Title: Gallus gallus PROS1 (Vitamin K-dependent protein S) [A0A3Q2U504]

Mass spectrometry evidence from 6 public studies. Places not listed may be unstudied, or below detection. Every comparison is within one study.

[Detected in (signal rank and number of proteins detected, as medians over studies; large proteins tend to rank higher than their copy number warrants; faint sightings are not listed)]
• blood plasma [rank 120 of 410 (2 studies, 110 to 140)]
• brain [rank 3900 of 6300 (1 study)]

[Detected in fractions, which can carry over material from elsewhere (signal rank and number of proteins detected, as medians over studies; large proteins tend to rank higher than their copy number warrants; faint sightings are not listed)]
• egg yolk, extracellular vesicles [rank 110 of 490 (1 study)]

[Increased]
• day 15 vs day 1 of chondrogenic culture, in chondrogenic micromass cultures from chicken embryonic limb bud chondroprogenitor cells: 2.1-fold (n=3)
• day 6 vs day 1 of chondrogenic culture, in chondrogenic micromass cultures from chicken embryonic limb bud chondroprogenitor cells: 2.5-fold (n=3)

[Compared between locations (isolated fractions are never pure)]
• migrasomes (collagen) vs cell body, in Gallus gallus embryo cells: 2-fold higher (n=3)